== Gm5938 (Predicted gene 5938) in Mus musculus ==

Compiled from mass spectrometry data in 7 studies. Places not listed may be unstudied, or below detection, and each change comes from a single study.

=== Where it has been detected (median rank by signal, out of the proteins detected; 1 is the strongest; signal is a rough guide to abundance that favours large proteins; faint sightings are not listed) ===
• lacrimal gland	#31 of 1500 (1 study)
• forepaw	#270 of 1800 (1 study)
• feces (microbial community with Mus musculus)	#400 of 750 (1 study)
• urine	#420 of 640 (1 study)
• cerebrospinal fluid	#1400 of 2500 (2 studies, 1300 to 1600)
• pancreas	#5000 of 7900 (1 study)